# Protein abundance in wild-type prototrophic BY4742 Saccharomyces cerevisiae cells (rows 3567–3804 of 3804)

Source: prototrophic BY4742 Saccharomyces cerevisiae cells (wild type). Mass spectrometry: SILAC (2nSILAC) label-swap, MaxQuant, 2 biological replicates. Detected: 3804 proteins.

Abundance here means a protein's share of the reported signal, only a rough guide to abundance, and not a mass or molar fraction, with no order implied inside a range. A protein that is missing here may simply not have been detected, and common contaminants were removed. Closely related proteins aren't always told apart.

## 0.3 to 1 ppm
Probable palmitoyltransferase AKR2 (AKR2) [Q12013]; Antagonist of mitotic exit network protein 1 (AMN1) [P38285]; J domain-containing protein APJ1 (APJ1) [P53940]; AP-3 complex subunit sigma (APS3) [P47064]; Autophagy-related protein 11 (ATG11) [Q12527]; Protein ATP12, mitochondrial (ATP12) [P22135]; Protein BCK2 (BCK2) [P33306]; Mitotic check point protein BFA1 (BFA1) [P47113]; Nascent polypeptide-associated complex subunit beta-2 (BTT1) [P40314]; CCR4-associated factor 4 (CAF4) [P36130]; Cytochrome B pre-mRNA-processing protein 2 (CBP2) [P03874]; Cell division control protein 45 (CDC45) [Q08032]; Cell cycle serine/threonine-protein kinase CDC5/MSD2 (CDC5) [P32562]; Cytidine deaminase (CDD1) [Q06549]; Chitin biosynthesis protein CHS6 (CHS6) [P40955]; Chromosome instability protein 1 (CIN1) [P40987]; Cytochrome c oxidase subunit 5B, mitochondrial (COX5B) [P00425]; CTD kinase subunit beta (CTK2) [P46962]; Endonuclease CUE2 (CUE2) [P36075]; Cullin-3 (CUL3) [P53202]; Pre-mRNA-splicing factor CWC21 (CWC21) [Q03375]; ATP-dependent RNA helicase DBP1 (DBP1) [P24784]; Inactive diphosphatase DCS2 (DCS2) [Q12123]; 2-deoxy-glucose resistant protein 2 (DGR2) [P32330].
Spliceosomal protein DIB1 (DIB1) [Q06819]; Damage-regulated import facilitator 1 (DIF1) [O13577]; Protein DML1 (DML1) [Q03652]; Protein DSF2 (DSF2) [P38213]; Chromatin modification-related protein EAF7 (EAF7) [P53911]; Protein EAR1 (EAR1) [Q03212]; Protein ECM3 (ECM3) [Q99252]; Protein-lysine N-methyltransferase EFM3 (EFM3) [P47163]; Telomere length regulation protein ELG1 (ELG1) [Q12050]; ER membrane protein complex subunit 6 (EMC6) [Q12431]; Late endosome and vacuole interface protein 11 (ENV11) [P53246]; Probable oxidoreductase ENV9 (ENV9) [Q08651]; Protein ESC2 (ESC2) [Q06340]; EST/SMG-like protein 1 (ESL1) [P40456]; Transcription factor-like protein EUC1 (EUC1) [Q04461]; Polyphosphoinositide phosphatase (FIG4) [P42837]; ATP synthase assembly factor FMC1, mitochondrial (FMC1) [P40491]; Protein FMP32, mitochondrial (FMP32) [P43557]; Protein adenylyltransferase SelO, mitochondrial (FMP40) [Q08968]; Protein HPH1 (FRT1) [Q99332]; Protein HPH2 (FRT2) [P39734]; Divalent cation/proton antiporter GDT1 (GDT1) [P38301]; Mitochondrial Rho GTPase 1 (GEM1) [P39722]; Genetic interactor of prohibitins 3, mitochondrial (GEP3) [Q08622].
Glycosylphosphatidylinositol anchor biosynthesis protein 11 (GPI11) [Q06636]; 1,3-beta-glucan synthase component GSC2 (GSC2) [P40989]; GTPase-activating protein GYP8 (GYP8) [P43570]; Acetyl-CoA carboxylase, mitochondrial (HFA1) [P32874]; Protein HLR1 (HLR1) [Q04429]; Homocysteine/cysteine synthase (HSU1) [Q12198]; IME2-dependent-signaling protein (IDS2) [P46958]; Probable serine/threonine-protein kinase IKS1 (IKS1) [P47042]; Pre-mRNA-splicing factor ISY1 (ISY1) [P21374]; Probable serine/threonine-protein kinase KKQ8 (KKQ8) [P36004]; Outer kinetochore KNL1 complex subunit KRE28 (KRE28) [Q04431]; Lipid droplet hydrolase 1 (LDH1) [P38139]; Lysophosphatidic acid:oleoyl-CoA acyltransferase 1 (LOA1) [Q06508]; LSM complex subunit LSM3 (LSM3) [P57743]; Inner membrane mitoribosome receptor MBA1, mitochondrial (MBA1) [P38300]; ABC1 family protein MCP2 (MCP2) [Q06567]; Mitochondrial distribution and morphology protein 30 (MDM30) [Q05930]; Mitochondrial distribution and morphology protein 36 (MDM36) [Q06820]; Mediator of RNA polymerase II transcription subunit 7 (MED7) [Q08278]; Sulfate adenylyltransferase (MET3) [P08536]; Mating factor alpha-1 (MF(ALPHA)1) [P01149]; Inner kinetochore subunit MHF2 (MHF2) [Q3E829]; MAP kinase kinase MKK2/SSP33 (MKK2) [P32491]; DNA mismatch repair protein MLH1 (MLH1) [P38920].
E3 SUMO-protein ligase MMS21 (MMS21) [P38632]; Alpha-1,3-mannosyltransferase MNT3 (MNT3) [P40549]; Large ribosomal subunit protein mL57 (MRPL15) [P36523]; Large ribosomal subunit protein bL28m (MRPL24) [P36525]; Large ribosomal subunit protein mL59 (MRPL25) [P23369]; Large ribosomal subunit protein uL14m (MRPL38) [P35996]; Large ribosomal subunit protein mL53 (MRPL44) [P19956]; Mitochondrial RNA-splicing protein MRS1 (MRS1) [P07266]; Aspartate--tRNA ligase, mitochondrial (MSD1) [P15179]; GTPase MTG2, mitochondrial (MTG2) [P38860]; U1 small nuclear ribonucleoprotein A (MUD1) [P32605]; Protein MUM2 (MUM2) [P38236]; High-affinity methionine permease (MUP1) [P50276]; Crossover junction endonuclease MUS81 (MUS81) [Q04149]; Nuclear division defective protein 1 (NDD1) [Q08887]; RNA exonuclease NGL1 (NGL1) [Q08213]; Ectonucleotide pyrophosphatase/phosphodiesterase 1 (NPP1) [P25353]; Nitrogen permease regulator 3 (NPR3) [P38742]; Non-structural maintenance of chromosome element 3 (NSE3) [Q05541]; Non-structural maintenance of chromosome element 4 (NSE4) [P43124]; RNA polymerase I termination factor (NSI1) [Q12457]; Mitochondrial intermediate peptidase (OCT1) [P35999]; Mitochondrial 2-oxodicarboxylate carrier 1 (ODC1) [Q03028]; Dolichyl-diphosphooligosaccharide--protein glycosyltransferase subunit OST6 (OST6) [Q03723].
Ubiquitin thioesterase OTU1 (OTU1) [P43558]; Inorganic phosphate transporter PHO87 (PHO87) [P25360]; Proteasome chaperone 4 (POC4) [Q12245]; Serine/threonine-protein phosphatase 4 catalytic subunit (PPH3) [P32345]; Dual specificity protein phosphatase PPS1 (PPS1) [P38148]; DNA primase large subunit (PRI2) [P20457]; U4/U6 snRNA-associated-splicing factor PRP24 (PRP24) [P49960]; Pre-mRNA-splicing factor PRP46 (PRP46) [Q12417]; Protein PRY2 (PRY2) [P36110]; SPS-sensor component PTR3 (PTR3) [P43606]; tRNA pseudouridine(32) synthase, mitochondrial (PUS9) [Q12069]; Quinidine resistance protein 3 (QDR3) [P38227]; DNA polymerase zeta processivity subunit (REV7) [P38927]; RNA exonuclease 3 (REX3) [Q12090]; Repression factor of MSEs protein 1 (RFM1) [Q12192]; Ribosomal lysine N-methyltransferase 2 (RKM2) [Q03942]; Ribonuclease H (RNH1) [Q04740]; Ribonuclease T2-like (RNY1) [Q02933]; SNF1-activating kinase 1 (SAK1) [P38990]; Something about silencing protein 4 (SAS4) [Q04003]; Something about silencing protein 5 (SAS5) [Q99314]; Protein SBE2 (SBE2) [P42223]; tRNA-splicing endonuclease subunit SEN15 (SEN15) [Q04675]; Membrane-anchored lipid-binding protein SIP3 (SIP3) [P38717].
Serine/threonine-protein kinase SKS1 (SKS1) [Q12505]; Uncharacterized transporter SLY41 (SLY41) [P22215]; Mediator of RNA polymerase II transcription subunit 31 (SOH1) [P38633]; 6-phosphogluconolactonase 4 (SOL4) [P53315]; Spindle pole body component SPC98 (SPC98) [P53540]; Pre-mRNA-splicing factor SPP381 (SPP381) [P38282]; Pre-mRNA-splicing factor SPP382 (SPP382) [Q06411]; Phosphatidylinositol N-acetylglucosaminyltransferase GPI3 subunit (SPT14) [P32363]; General transcription and DNA repair factor IIH subunit SSL1 (SSL1) [Q04673]; Mediator of RNA polymerase II transcription subunit 13 (SSN2) [P38931]; Meiotic mRNA stability protein kinase SSN3 (SSN3) [P39073]; SPS-sensor serine protease component SSY5 (SSY5) [P47002]; Pheromone a factor receptor (STE3) [P06783]; Sterol uptake protein 1 (SUT1) [P53032]; SWR1-complex protein 5 (SWC5) [P38326]; Transcriptional protein SWT1 (SWT1) [Q12104]; Pre-mRNA-splicing factor SYF1 (SYF1) [Q04048]; tRNA-specific adenosine deaminase 1 (TAD1) [P53065]; Mitochondrial chaperone TCM62 (TCM62) [P38228]; General transcription and DNA repair factor IIH subunit TFB6 (TFB6) [Q08816]; Transcription factor tau 60 kDa subunit (TFC8) [Q12308]; Triacylglycerol lipase 5 (TGL5) [Q12043]; Hydroxymethylpyrimidine/phosphomethylpyrimidine kinase THI20 (THI20) [Q08224]; Transcription initiation factor IIA large subunit (TOA1) [P32773].
High-affinity potassium transport protein (TRK1) [P12685]; Transposon Ty2-OR1 Gag-Pol polyprotein (TY2B-OR1) [Q12113]; Transcription factor TYE7 (TYE7) [P33122]; Ubiquitin carboxyl-terminal hydrolase 16 (UBP16) [Q02863]; Transcription factor VHR2 (VHR2) [P40041]; Vacuolar protein sorting-associated protein 33 (VPS33) [P20795]; Vacuolar protein-sorting-associated protein 36 (VPS36) [Q06696]; DNA repair protein XRS2 (XRS2) [P33301]; Carnitine O-acetyltransferase YAT2 (YAT2) [P40017]; Uncharacterized protein YBR071W (YBR071W) [P38243]; Uncharacterized protein YBR197C (YBR197C) [P38306]; UPF0357 protein YCL012C (YCL012C) [Q8J0M4]; Putative uncharacterized protein YDL057W (YDL057W) [Q07379]; Uncharacterized protein YDL129W (YDL129W) [Q07555]; Uncharacterized protein YDR132C (YDR132C) [Q03900]; Mitochondrial nicotinamide adenine dinucleotide transporter 2 (YEA6) [P39953]; Uncharacterized protein YER079W (YER079W) [P40052]; Uncharacterized protein YEL137C (YER137C) [P40083]; Uncharacterized protein YGL041W-A, mitochondrial (YGL041W-A) [P0C5N3]; Uncharacterized protein YGR042W (YGR042W) [P53227]; Inactive deaminase YJL070C (YJL070C) [P40361]; Putative acetyltransferase YJL218W (YJL218W) [P40892]; Uncharacterized protein YMR160W (YMR160W) [Q03823]; Chromatin modification-related protein YNG2 (YNG2) [P38806].
Uncharacterized protein YNL165W (YNL165W) [P53891]; Uncharacterized protein YOR385W (YOR385W) [Q08909]; Putative sulfate transporter YPR003C (YPR003C) [P53394]; Probable mannosyltransferase YUR1 (YUR1) [P26725]; Zinc-regulated transporter 1 (ZRT1) [P32804].

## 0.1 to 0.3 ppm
PtdIns3K complex I subunit atg38 (ATG38) [Q05789]; Spindle pole component BBP1 (BBP1) [Q12365]; Metal homeostatis protein BSD2 (BSD2) [P38356]; GTP-binding protein CIN4 (CIN4) [P39110]; Cyclin-dependent kinase inhibitor CIP1 (CIP1) [Q02606]; Peptidyl-prolyl cis-trans isomerase CYP8 (CPR8) [P53728]; Cold sensitive U2 snRNA suppressor 1 (CUS1) [Q02554]; Chromatin modification-related protein EAF5 (EAF5) [P39995]; Protein-lysine N-methyltransferase EFM6 (EFM6) [P53970]; Ergosteryl-beta-glucosidase (EGH1) [P40566]; Polynucleotide 5'-hydroxyl-kinase GRC3 (GRC3) [Q07845]; Inositol-3-phosphate synthase (INO1) [P11986]; Increased rDNA silencing protein 4 (IRS4) [P36115]; Myo-inositol transporter 2 (ITR2) [P30606]; Kexin (KEX2) [P13134]; Protein LUC7 (LUC7) [Q07508]; Spindle assembly checkpoint component MAD3 (MAD3) [P47074].
Malonyl CoA-acyl carrier protein transacylase, mitochondrial (MCT1) [Q12283]; Ribosome-releasing factor 2, mitochondrial (MEF2) [P39677]; Adenylyl-sulfate kinase (MET14) [Q02196]; Siroheme biosynthesis protein MET8 (MET8) [P15807]; Double-strand break repair protein MRE11 (MRE11) [P32829]; Small ribosomal subunit protein bS16m (MRPS16) [Q02608]; Lysine--tRNA ligase, mitochondrial (MSK1) [P32048]; Nuclear envelope morphology protein 1 (NEM1) [P38757]; Nonsense-mediated decay protein 4 (NMD4) [Q12129]; Pre-mRNA-splicing factor NTR2 (NTR2) [P36118]; GPI mannosyltransferase 2 subunit PGA1 (PGA1) [P53896]; DNA mismatch repair protein PMS1 (PMS1) [P14242]; Serine/threonine-protein phosphatase PP2A-like PPG1 (PPG1) [P32838]; DNA repair protein RAD16 (RAD16) [P31244]; Glucose transport transcription regulator RGT1 (RGT1) [P32862]; SNF1 protein kinase subunit beta-2 (SIP2) [P34164]; Protein SOV1, mitochondrial (SOV1) [Q04748].
Pre-rRNA-processing protein SRD1 (SRD1) [P09007]; Zinc finger protein STP4 (STP4) [Q07351]; Arf guanine nucleotide exchange factor SYT1 (SYT1) [Q06836]; tRNA wybutosine-synthesizing protein 2 (TRM12) [Q04235]; Golgi apparatus membrane protein TVP15 (TVP15) [Q03860]; Uncharacterized protein YDL183C (YDL183C) [P48569]; Glutaredoxin-like protein YDR286C (YDR286C) [Q05530]; Uncharacterized protein YIL055C (YIL055C) [P40523]; Alkaline ceramidase YPC1 (YPC1) [P38298]; Uncharacterized protein YPL108W (YPL108W) [Q02872]; Zinc finger protein YPR022C (YPR022C) [Q12139]; Zinc-regulated protein 8 (ZRG8) [P40021].

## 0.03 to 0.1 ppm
ATPase expression protein 1, mitochondrial (AEP1) [P32493]; Protein AHC1 (AHC1) [Q12433]; Centractin (ARP1) [P38696]; Probable ERAD-associated E3 ubiquitin-protein ligase ASI1 (ASI3) [P53983]; Protein IFH1 (IFH1) [P39520]; Protein INO4 (INO4) [P13902]; Laminarase-resistance protein LRE1 (LRE1) [P25579]; Riboflavin transporter MCH5 (MCH5) [Q08777]; Methionine--tRNA ligase, mitochondrial (MSM1) [P22438]; Deaminated glutathione amidase (NIT2) [P47016]; Protein ORM2 (ORM2) [Q06144]; PHO85 cyclin-8 (PCL8) [Q08966]; Inorganic pyrophosphatase, mitochondrial (PPA2) [P28239].
Pre-mRNA-splicing factor 18 (PRP18) [P33411]; Sporulation-specific protein 73 (SPO73) [P40031]; Transcription factor STP1 (STP1) [Q00947]; Target of rapamycin complex 2 subunit TSC11 (TSC11) [P40061]; Major facilitator superfamily domain-containing protein YCR023C (YCR023C) [P25351].

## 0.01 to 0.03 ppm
Protein SPT10 (SPT10) [P35208].